== Homo sapiens CCDC68 Coiled-coil domain-containing protein 68 [Q9H2F9] ==

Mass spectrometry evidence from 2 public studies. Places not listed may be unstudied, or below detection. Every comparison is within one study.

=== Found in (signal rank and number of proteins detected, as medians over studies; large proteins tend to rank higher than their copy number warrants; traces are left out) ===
• transplanted colon organoids: rank 3400 of 6700 (1 study)
• U1 cells (Homo sapiens with Human immunodeficiency virus 1): rank 3900 of 6400 (1 study)
• U937 cells: rank 4000 of 6400 (1 study)
• colon organoids: rank 4500 of 7500 (1 study)

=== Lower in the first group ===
• human U1 promonocytic cells latently infected with HIV-1 | DON plus prostratin vs untreated | 1.5× (n=3)
• human U937 promonocytic cells | DON plus prostratin vs untreated | 1.3× (n=3)